Fas associated factor family member 2 (FAF2) in Macaca fascicularis

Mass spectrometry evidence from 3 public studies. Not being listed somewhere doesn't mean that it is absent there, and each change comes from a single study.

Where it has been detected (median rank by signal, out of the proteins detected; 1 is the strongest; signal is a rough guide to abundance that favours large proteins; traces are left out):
spinal cord | rank 1400 of 5200 (1 study)
cerebral cortex | rank 1600 of 5300 (1 study)
liver | rank 2400 of 4300 (1 study)

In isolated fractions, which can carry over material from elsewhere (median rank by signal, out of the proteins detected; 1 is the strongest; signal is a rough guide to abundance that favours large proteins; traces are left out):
cerebral cortex, synaptosomes | rank 2400 of 7900 (1 study)